## C34D10.2, C3H1-type domain-containing protein in Caenorhabditis elegans

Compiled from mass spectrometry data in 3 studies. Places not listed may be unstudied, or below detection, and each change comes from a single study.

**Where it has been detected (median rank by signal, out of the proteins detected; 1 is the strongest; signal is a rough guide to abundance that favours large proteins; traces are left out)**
- young adult	no. 2900 of 5400 (1 study)

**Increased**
- whole L1 larvae of Caenorhabditis elegans (wild type N2); UV-B (60 mJ/cm2, 6 h) vs mock treatment: 1.7× (n=5)
- whole L1 larvae of Caenorhabditis elegans lin-52(n771) mutants; UV-B (60 mJ/cm2, 6 h) vs mock treatment: 2.2× (n=5)
- whole adult C. elegans worms; daf-2(e1370) vs wild type, both at day 15 of adulthood: 2.2× (n=4)